== Tropomodulin 3 (TMOD3), Gallus gallus ==

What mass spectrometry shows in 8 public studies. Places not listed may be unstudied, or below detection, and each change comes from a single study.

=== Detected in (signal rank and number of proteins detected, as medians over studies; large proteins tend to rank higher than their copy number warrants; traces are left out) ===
chondrogenic micromass culture	rank 820 of 5900 (1 study)
embryonic fibroblasts	rank 580 of 2300 (1 study)
bursa of Fabricius (Gallus gallus with Reticuloendotheliosis virus)	rank 1700 of 5600 (1 study)
liver	rank 2100 of 5300 (1 study)
midbrain	rank 2100 of 5800 (1 study)
DT40 cells	rank 2100 of 5100 (2 studies, 2000 to 2100)
brain	rank 2900 of 6300 (1 study)

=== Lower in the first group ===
day 6 vs day 1 of chondrogenic culture — chondrogenic micromass cultures from chicken embryonic limb bud chondroprogenitor cells — 2.1-fold (n=3)